== Cytochrome b5 heme-binding domain-containing protein (LOC100305546) in Glycine max ==

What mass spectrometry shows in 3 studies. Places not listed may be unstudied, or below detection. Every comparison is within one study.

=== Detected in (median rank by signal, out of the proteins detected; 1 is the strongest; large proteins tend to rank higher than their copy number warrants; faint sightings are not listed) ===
- leaf | #2200 of 7200 (1 study)
- alternative protein food | #2300 of 4300 (1 study)
- root | #2700 of 5500 (1 study)